CG32500 – NFU1 iron-sulfur cluster scaffold homolog, mitochondrial, Drosophila melanogaster

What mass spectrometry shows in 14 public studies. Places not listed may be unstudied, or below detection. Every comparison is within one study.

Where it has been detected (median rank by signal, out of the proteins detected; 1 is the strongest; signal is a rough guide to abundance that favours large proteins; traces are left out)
embryo — rank 650 of 1600 (1 study)
S2R+ cells — rank 1100 of 4200 (1 study)
whole body — rank 1400 of 4900 (2 studies, 1200 to 1700)
head — rank 1500 of 4600 (4 studies, 600 to 2200)
flight muscle — rank 1200 of 2200 (1 study)
midgut — rank 1400 of 2400 (1 study)
prepupa — rank 3200 of 6900 (1 study)
testis — rank 3000 of 5700 (1 study)

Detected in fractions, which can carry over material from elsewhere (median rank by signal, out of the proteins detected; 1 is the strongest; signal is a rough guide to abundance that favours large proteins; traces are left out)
L2-4 cells, membranes — rank 550 of 3900 (1 study)
L2-4 cells, soluble nuclear extract — rank 740 of 3800 (1 study)
L2-4 cells, chromatin — rank 860 of 3400 (1 study)
L2-4 cells, cytoplasm — rank 960 of 3300 (1 study)
S2 cells, lipid droplets — rank 1100 of 4100 (1 study)

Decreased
P. entomophila infection (6 h) vs uninfected — dissected guts of adult male Drosophila melanogaster — 1.5-fold (n=5)